== PC 18:0_20:5 ==

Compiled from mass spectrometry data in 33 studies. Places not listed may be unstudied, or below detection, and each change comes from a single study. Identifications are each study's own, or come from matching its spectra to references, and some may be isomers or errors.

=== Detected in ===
- blood plasma (Homo sapiens)  6 studies
- liver (Mus musculus)  4 studies
- 1771 cells (Canis lupus familiaris)  1 study
- 17CM98 cells (Canis lupus familiaris)  1 study
- Abram cells (Canis lupus familiaris)  1 study
- Angus cells (Canis lupus familiaris)  1 study
- Bliley cells (Canis lupus familiaris)  1 study
- C2 cells (Canis lupus familiaris)  1 study
- CML10C2 cells (Canis lupus familiaris)  1 study
- CML6M cells (Canis lupus familiaris)  1 study
- CMT12 cells (Canis lupus familiaris)  1 study
- CMT27 cells (Canis lupus familiaris)  1 study
- CTAC cells (Canis lupus familiaris)  1 study
- Cindy-HSA cells (Canis lupus familiaris)  1 study
- D17 cells (Canis lupus familiaris)  1 study
- DH82 cells (Canis lupus familiaris)  1 study
- Den-HSA cells (Canis lupus familiaris)  1 study
- Gracie cells (Canis lupus familiaris)  1 study
- HMPOS cells (Canis lupus familiaris)  1 study
- Jones cells (Canis lupus familiaris)  1 study
- Kinsey cells (Canis lupus familiaris)  1 study
- McKinley cells (Canis lupus familiaris)  1 study
- Moresco cells (Canis lupus familiaris)  1 study
- Nike cells (Canis lupus familiaris)  1 study
- OS24 cells (Canis lupus familiaris)  1 study
- OSA8 cells (Canis lupus familiaris)  1 study
- PARKS cells (Canis lupus familiaris)  1 study
- SB cells (Canis lupus familiaris)  1 study
- STSA-1 cells (Canis lupus familiaris)  1 study
- Tyler1 cells (Canis lupus familiaris)  1 study
- Tyler2 cells (Canis lupus familiaris)  1 study
- Yamane cells (Canis lupus familiaris)  1 study
- skeletal muscle (Danio rerio)  1 study
- tongue (Homo sapiens)  1 study
- subcutaneous adipose tissue (Homo sapiens)  1 study
- visceral adipose tissue (Homo sapiens)  1 study
- blood serum (Homo sapiens)  1 study
- umbilical cord blood plasma (Homo sapiens)  1 study
- HCT116 spheroids (Homo sapiens)  1 study
- HT-29 spheroids (Homo sapiens)  1 study
- aortic valve (Homo sapiens)  1 study
- U2OS cells (Homo sapiens)  1 study
- MCF-7 cells (Homo sapiens)  1 study
- T-47D cells (Homo sapiens)  1 study
- A549 cells (Homo sapiens)  1 study
- MIA PaCa-2 cells (Homo sapiens)  1 study
- Hep3B cells (Homo sapiens)  1 study
- C2C12 cells (Mus musculus)  1 study
- adrenal gland (Mus musculus)  1 study
- brown adipose tissue (Mus musculus)  1 study
- small intestine (Mus musculus)  1 study
- white adipose tissue (Mus musculus)  1 study
- bone marrow-derived macrophages (Mus musculus)  1 study
- embryonic fibroblasts (Mus musculus)  1 study
- lung (Mus musculus)  1 study
- lung (Mus musculus with Mycobacterium tuberculosis)  1 study
- brain (Mus musculus)  1 study
- cultured cells (Mycoplasma mycoides)  1 study
- spleen (Myotis lucifugus)  1 study
- spleen (Myotis lucifugus with Pseudogymnoascus destructans)  1 study
- white adipose tissue (Myotis lucifugus)  1 study
- blood plasma (Rattus norvegicus)  1 study
- optic chiasm (Xenopus laevis)  1 study
- optic tectum (Xenopus laevis)  1 study

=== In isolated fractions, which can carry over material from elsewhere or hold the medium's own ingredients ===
- endothelial cells, extracellular vesicles (Mus musculus)  1 study

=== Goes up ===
- adipose tissue of wild-caught male Mozambique tilapia from Loskop Dam | pansteatitis vs healthy, in males | 1.7× (n=9)
- tricuspid aortic valve tissue from female patients with fibro-calcific aortic valve disease | calcific vs mildly diseased section | 1.6× (n=6)
- bone marrow-derived macrophages differentiated in culture from C57BL/6J mice | TLR3 ligand (24 h) vs untreated | 2.1× (n=4)
- bone marrow-derived macrophages differentiated in culture from C57BL/6J mice | TLR4 ligand (24 h) vs untreated | 2.1× (n=4)
- bone marrow-derived macrophages differentiated in culture from C57BL/6J mice | TLR4 ligand (48 h) vs untreated | 2× (n=4)
- bone marrow-derived macrophages from C57BL/6J mice | TLR3 ligand (48 h) vs untreated | 1.7× (n=4)
- bone marrow-derived macrophages from C57BL/6J mice | TLR4 ligand (48 h) vs untreated | 1.6× (n=4)
- bone marrow-derived macrophages from C57BL/6J mice | TLR4 ligand (48 h) vs untreated, in MyD88 knockout | 2.1× (n=4)
- human HCT 116 colorectal cancer spheroids | cerulenin (IC50, 48 h) vs control | 1.7× (n=5)
- liver of 8-10 week old male C57BL/6J mice | Fads2 knockout vs wild type | 1.9× (n=3)
- liver of adult male mice | chronic 10% CCl4 vs olive oil control | 2.1× (n=6)
- liver of adult male mice | acute 1% CCl4 vs olive oil control | 2.3× (n=6)
- liver of adult male mice | acute 5% CCl4 vs olive oil control | 3.2× (n=6)
- human MCF-7 breast cancer cells | giredestrant (7 days) vs DMSO | 2.6× (n=4)
- human MCF-7 breast cancer cells | giredestrant (14 days) vs DMSO | 3.6× (n=4)
- human MCF-7 breast cancer cells | giredestrant (1 nM, 7 days) vs DMSO | 3.9× (n=4)
- human MCF-7 breast cancer cells | giredestrant plus palbociclib (7 days) vs DMSO | 4.7× (n=4)
- human T-47D breast cancer cells | giredestrant (1 nM, 7 days) vs DMSO | 2.3× (n=4)
- human T-47D breast cancer cells | giredestrant plus palbociclib (7 days) vs DMSO | 3.3× (n=4)

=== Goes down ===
- bone marrow-derived macrophages from C57BL/6J mice | TLR7 ligand (48 h) vs untreated | quantified only in WT untreated (n=4)
- bone marrow-derived macrophages from C57BL/6J mice | TLR9 ligand (48 h) vs untreated | quantified only in WT untreated (n=4)
- human Hep3B cells expressing wild-type PNPLA3 | oleic acid (24 h) vs basal medium, in wild-type PNPLA3 cells | 3.1× (n=12)
- human Hep3B cells expressing PNPLA3(I148M) | oleic acid (24 h) vs basal medium, in PNPLA3(I148M) cells | 5× (n=12)